Arabidopsis thaliana BSK3 – Serine/threonine-protein kinase BSK3 [Q8W4L3]

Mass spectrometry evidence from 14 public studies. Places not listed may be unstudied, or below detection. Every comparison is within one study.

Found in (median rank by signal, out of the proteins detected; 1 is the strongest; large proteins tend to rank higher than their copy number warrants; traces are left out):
* root; no. 2900 of 7100 (4 studies, 1800 to 4500)
* shoot; no. 2800 of 5300 (2 studies, 2600 to 3100)
* seedling; no. 2800 of 4000 (3 studies, 2400 to 3700)
* seed; no. 4700 of 7800 (1 study)
* whole plant; no. 6200 of 10000 (1 study)

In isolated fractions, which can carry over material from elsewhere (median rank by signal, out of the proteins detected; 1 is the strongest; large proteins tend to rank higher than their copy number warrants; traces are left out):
* root, plasma membrane; no. 280 of 4800 (1 study)

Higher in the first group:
* pNHP1 line vs wild type, in leaves of 28-day-old Arabidopsis thaliana plants: quantified only in pNHP1 (n=3)
* pNHP2 line vs wild type, in leaves of 28-day-old Arabidopsis thaliana plants: quantified only in pNHP2 (n=3)
* nitrogen starvation vs control with nitrogen, in atg7 knockout, in Arabidopsis thaliana plants: 1.9-fold (n=4)

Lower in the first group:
* Cvi-0 vs Col-0, imbibed seeds, polysomal fraction, in seeds of Arabidopsis thaliana accession Cvi-0 vs seeds of Arabidopsis thaliana accession Col-0: 3.4-fold (n=3)

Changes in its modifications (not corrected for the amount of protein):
* S210 phosphorylation (Q8W4L3): phosphate vs phosphate-starved, in Arabidopsis thaliana suspension cell cultures: 17-fold higher (n=4)
* S210 phosphorylation (Q8W4L3): phosphate vs phosphite, in Arabidopsis thaliana suspension cell cultures: 4-fold higher (n=3)